**Alanine--tRNA ligase (AARS2), Gallus gallus [A0A1D5PKH7]**

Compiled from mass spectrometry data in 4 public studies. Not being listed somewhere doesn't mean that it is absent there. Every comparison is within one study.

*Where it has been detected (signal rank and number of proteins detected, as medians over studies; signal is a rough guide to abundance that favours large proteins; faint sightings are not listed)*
  DT40 cells: rank 2500 of 5100 (2 studies, 2400 to 2600)
  bursa of Fabricius (Gallus gallus with Reticuloendotheliosis virus): rank 3100 of 5600 (1 study)
  midbrain: rank 3900 of 5800 (1 study)